== COL3A1 (Collagen alpha-1(III) chain) in Gallus gallus ==

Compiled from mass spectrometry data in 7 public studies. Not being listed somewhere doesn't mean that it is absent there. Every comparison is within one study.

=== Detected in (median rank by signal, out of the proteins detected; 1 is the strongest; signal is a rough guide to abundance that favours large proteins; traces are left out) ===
- embryonic fibroblasts — rank 650 of 2300 (1 study)
- blood plasma — rank 370 of 660 (1 study)
- skeletal muscle — rank 710 of 1000 (1 study)
- bursa of Fabricius (Gallus gallus with Reticuloendotheliosis virus) — rank 1700 of 5600 (1 study)
- liver — rank 3400 of 5300 (1 study)
- brain — rank 4100 of 6300 (1 study)

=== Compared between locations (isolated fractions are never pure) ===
- migrasomes (collagen) vs cell body — Gallus gallus embryo cells — 1.8-fold higher (n=3)
- migrasomes (trypsin) vs cell body — Gallus gallus embryo cells — 1.8-fold higher (n=2)